Homo sapiens WDR83, WD repeat domain-containing protein 83

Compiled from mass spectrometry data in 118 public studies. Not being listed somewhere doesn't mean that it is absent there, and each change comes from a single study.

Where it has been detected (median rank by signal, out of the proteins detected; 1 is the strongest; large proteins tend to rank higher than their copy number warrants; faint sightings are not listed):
• AML cells  no. 2800 of 6600 (1 study)
• Flp-In T-REx 293 cells  no. 3500 of 8300 (1 study)
• Flp-In 293 cells  no. 3500 of 7700 (1 study)
• cervical squamous cell carcinoma cells  no. 3500 of 6300 (1 study)
• transplanted colon organoids  no. 3600 of 6700 (1 study)
• TEX cells  no. 3700 of 6800 (1 study)
• 1321N1 cells  no. 4700 of 11000 (1 study)
• cancer cell lines  no. 3900 of 7300 (1 study)
• breast tumor  no. 3100 of 4600 (1 study)
• THP-1 cells  no. 3500 of 5900 (1 study)
• MD55A3 cells  no. 4200 of 7700 (1 study)
• MDA-MB-231 cells  no. 4700 of 9300 (3 studies, 3500 to 5300)
• MDA-MB-468 cells  no. 5100 of 11000 (1 study)
• MM.1S cells  no. 3900 of 6200 (2 studies, 3100 to 4700)
• RCC4 cells  no. 4000 of 6300 (1 study)
• HEK293T cells  no. 4200 of 7200 (4 studies, 3600 to 5700)
• HEK293 Flp-In cells  no. 4600 of 8400 (1 study)
• Jurkat cells  no. 4200 of 7000 (4 studies, 3600 to 5000)
• K029A cells  no. 4000 of 6300 (1 study)
• A549 cells (Homo sapiens with Influenza A virus)  no. 4900 of 8800 (2 studies, 4800 to 4900)
• BLM cells  no. 4600 of 7700 (1 study)
• SK-MEL-147 cells  no. 4700 of 8000 (1 study)
• MIA PaCa-2 cells  no. 4100 of 6100 (1 study)
• SK-MEL-28 cells  no. 5500 of 11000 (1 study)
• cardiac organoids  no. 4300 of 6600 (1 study)
• OECM-1 cells  no. 4400 of 6700 (1 study)
• iPSC-derived midbrain progenitor cells  no. 4400 of 6700 (1 study)
• SW480 cells  no. 4900 of 8200 (2 studies, 4700 to 5100)
• mobilized peripheral blood CD34+ cells  no. 4900 of 8300 (1 study)
• U1 cells (Homo sapiens with Human immunodeficiency virus 1)  no. 4400 of 6400 (1 study)
• colon organoids  no. 4500 of 6800 (1 study)
• U2OS cells  no. 4900 of 8000 (1 study)
• JJN-3 cells  no. 5000 of 8400 (1 study)
• NCI-H1568 cells  no. 4600 of 7200 (1 study)
• HepG2 cells  no. 4800 of 7600 (4 studies, 4100 to 5400)
• HT-1080 cells  no. 5200 of 8900 (1 study)
• HEK293 cells  no. 4800 of 7500 (11 studies, middle half 3700 to 5100)
• neural progenitor cells  no. 4800 of 7500 (2 studies, 4500 to 5100)
• EBC-1 cells  no. 4600 of 7100 (1 study)
• T-ALL cells  no. 4800 of 7500 (1 study)
• TIG-3 cells  no. 4600 of 6700 (1 study)
• LPS141 cells  no. 5100 of 8200 (1 study)
• U937 cells  no. 4700 of 6800 (2 studies, 4400 to 4900)
• N/TERT-1 keratinocytes  no. 4700 of 6900 (1 study)
• HAP1 cells  no. 4900 of 7600 (5 studies, 1200 to 6300)
• A549 cells  no. 5100 of 8200 (3 studies, 5100 to 5600)
• PANC-1 cells  no. 4800 of 7200 (2 studies, 3900 to 5800)
• NCI-H929 cells  no. 5200 of 8500 (1 study)
• SW620 cells  no. 4800 of 7200 (1 study)
• leukemic stem/progenitor cells  no. 5100 of 7800 (1 study)
• LP-1 cells  no. 5200 of 8100 (1 study)
• Huh7 cells (Homo sapiens with MERS coronavirus)  no. 4800 of 6900 (1 study)
• embryoid bodies  no. 5600 of 9500 (1 study)
• induced pluripotent stem cells  no. 5200 of 8000 (4 studies, 4800 to 6000)
• LS180 cells  no. 6100 of 11000 (1 study)
• KBM-7 cells  no. 5100 of 7500 (1 study)
• fibroblasts  no. 5000 of 7300 (1 study)
• HCT116 cells  no. 5400 of 8300 (6 studies, 3800 to 6800)
• OCI-Ly1 cells  no. 5300 of 7900 (1 study)
• MCF7 cells  no. 5300 of 7800 (3 studies, 2600 to 5300)
• SK-MEL-2 cells  no. 5300 of 8000 (1 study)
• NCI-H2030 cells  no. 5300 of 7900 (1 study)
• lymphoma cell lines  no. 5700 of 9100 (1 study)
• fibroblasts (Homo sapiens with Murine respirovirus)  no. 5100 of 7300 (1 study)
• SEM cells  no. 5400 of 8100 (1 study)
• NCI-H1975 cells  no. 5400 of 7900 (1 study)
• trophectoderm-like cells  no. 5700 of 8600 (1 study)
• A375 cells  no. 5700 of 8600 (2 studies, 5600 to 5800)
• OPM-2 cells  no. 5500 of 8100 (1 study)
• KYSE-270 cells  no. 5600 of 8300 (1 study)
• COR-L24 cells  no. 5800 of 8500 (1 study)
• T-REx-293 cells  no. 6000 of 8900 (1 study)
• SH-SY5Y cells  no. 5800 of 8400 (1 study)
• iPSC-derived dopaminergic neurons  no. 5900 of 8800 (1 study)
• Huh7 cells  no. 6300 of 9800 (3 studies, 5600 to 7300)
• IMR-90 cells  no. 6000 of 8800 (1 study)
• Merkel cell carcinoma xenograft tumor (Homo sapiens with Mus musculus)  no. 7400 of 11000 (1 study)

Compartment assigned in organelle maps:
• nucleus  U2OS cells, NCI-H2009 cells

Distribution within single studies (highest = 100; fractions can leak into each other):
• HCC1599 cells 100, MDA-MB-468 cells 45, MDA-MB-453 cells 42, HCC1937 cells 40, down to SUM185PE cells 32
• fractions of neural stem cells: nucleus 100, whole 43, cytosol 37

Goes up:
• human Calu-3 cells | SARS-CoV-2 infection (24 h) vs mock | 1.3-fold (n=3)
• laser-microdissected epithelial cells from human fallopian tube lesions and high-grade serous carcinoma | invasive carcinoma vs FOXJ1-negative epithelium | 1.6-fold (n=6)
• human HCT116 cells | indisulam (24 h) vs DMSO | 2-fold (n=6)
• human HEK293T cells | MG132 vs DMSO in complete medium | 1.6-fold (n=4)
• human HEK293T cells | MG132 vs DMSO in cysteine-free medium | 1.5-fold (n=4)
• human Huh7 cells | 10 µM DUBTAC A1 (48 h) vs DMSO | 1.6-fold (n=3)
• human induced pluripotent stem cells 201B7 vs human dermal fibroblasts HDF1388 in culture | iPSC 201B7 vs parental dermal fibroblasts | 3.3-fold (n=3)
• human KM-12 colorectal cancer cells | 100 nM CG-428 (2 h) vs DMSO | 1.6-fold (n=3)
• early-stage non-small cell lung cancer tumours | large cell neuroendocrine carcinoma vs adenocarcinoma | 1.4-fold (n=10)

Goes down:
• embryoid bodies differentiated from human H9 embryonic stem cells vs human H9 embryonic stem cells | embryoid body differentiation vs undifferentiated stem cells | 1.4-fold (n=3)
• H9 human embryonic stem cells differentiating into induced neurons by NGN2 induction | day 1 vs day 0 of neuronal differentiation | 1.6-fold (n=2)
• H9 human embryonic stem cells differentiating into induced neurons by NGN2 induction | day 2 vs day 0 of neuronal differentiation | 1.7-fold (n=2)
• H9 human embryonic stem cells differentiating into induced neurons by NGN2 induction | day 4 vs day 0 of neuronal differentiation | 1.6-fold (n=2)
• H9 human embryonic stem cells differentiating into induced neurons by NGN2 induction | day 6 vs day 0 of neuronal differentiation | 1.6-fold (n=2); this study has 3 more such comparisons
• lysosomes isolated by Lyso-IP from human K562 CRISPRi cells (total lysosomal extract) | ATP6V1E1 knockdown vs non-targeting control | 3.4-fold (n=3)
• human MDA-MB-231 breast cancer cells | palbociclib (7 days) vs DMSO, in serum-containing medium | 2-fold (n=2)
• human MDA-MB-231 breast cancer cells | palbociclib (7 days) vs DMSO, serum-free medium for the last 24 h | 1.7-fold (n=3)
• human SW620 colorectal adenocarcinoma cells vs human SW480 colorectal adenocarcinoma cells | SW620 vs SW480 cells | 1.4-fold (n=3)
• human U251 glioblastoma cells under continuous temozolomide treatment | temozolomide for 6 days vs untreated | 1.5-fold (n=5)
• chromatin fraction of human U2OS cells | H2O2 (60 min) vs untreated | 1.5-fold (n=4)
• human UM-Chor1 chordoma cells expressing Cas9 | TBXT-inhibiting DARPin D4 vs control DARPin E3_5, both with non-targeting sgRNA | 1.6-fold (n=3)
• human UM-Chor1 chordoma cells expressing Cas9 | TBXT-inhibiting DARPin D4 vs control DARPin E3_5, both with IGFBP3 knockout | 1.6-fold (n=3)

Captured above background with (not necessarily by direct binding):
• streptavidin pull-downs of biotinylated proteins from human A549 cells expressing BRD9-TurboID vs streptavidin pull-downs of biotinylated proteins from human A549 cells expressing mCherry-TurboID | BRD9-TurboID vs mCherry-TurboID control | 4.6-fold (n=3)
• streptavidin pull-downs of biotinylated proteins from human AD-293 cells transiently expressing BirA* fusions, grown with biotin | BirA*-TLK2 pull-down vs BirA* alone | 6.1-fold (n=9)
• streptavidin pull-downs from human HCT116 cells | ZC3H4-TurboID pull-down vs wild-type control pull-down | 3.3-fold (n=5)
• streptavidin pull-downs of biotinylated proteins from human HEK293 Flp-In T-REx cells carrying BirA*-FLAG-HDLBP | BirA*-FLAG-HDLBP induced (doxycycline) vs uninduced, both with biotin | quantified only in HDLBP BioID (n=2)
• streptavidin pull-downs of biotinylated proteins from human HEK293 Flp-In T-REx cells expressing Myc-UltraID constructs | full-length RNPS1-UltraID vs NLS-UltraID control | quantified only in RNPS1 full-length (n=4)
• streptavidin pull-downs from human HEK293 cells | EHMT2-BirA*Flag pull-down vs BirA*Flag alone | 5.2-fold (n=3)
• streptavidin bead pull-downs from lysate of human INA-6 myeloma cells | probe BG135 pull-down vs control beads | quantified only in probe BG135 (n=3)
• anti-GFP pull-downs from human MDA-MB-231 cells expressing SRSF7-GFP vs anti-GFP pull-downs from human MDA-MB-231 cells expressing GFP | SRSF7-GFP pull-down vs GFP alone, both with DMSO-free untreated cells | quantified only in SRSF7-GFP DMSO (n=4)
• streptavidin pull-downs from human RPMI8226 cells expressing TurboID-CSN5 | TurboID-CSN5 with biotin vs without biotin | quantified only in biotin (n=3)

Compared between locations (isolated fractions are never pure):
• Homo sapiens CD4+ T cells | nucleus vs cytosol, resting cells | 1.8-fold higher (n=3)
• human neural stem cells | nucleus vs whole cell input | 2.3-fold higher (n=4)
• human neural stem cells | nucleus vs cytosol | 2.7-fold higher (n=4)